Mesocricetus auratus Hydroxymethylglutaryl-CoA synthase (Hmgcs1)

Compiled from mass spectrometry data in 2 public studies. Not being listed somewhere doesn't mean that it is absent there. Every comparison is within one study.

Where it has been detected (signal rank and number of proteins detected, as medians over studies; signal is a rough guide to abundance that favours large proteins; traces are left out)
• BHK-21 cells | no. 480 of 7000 (1 study)
• inferior colliculus | no. 1900 of 5000 (1 study)

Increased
• 4 °C cold exposure vs 37 °C — hamster BHK-21 fibroblast cells — 2.3x (n=4)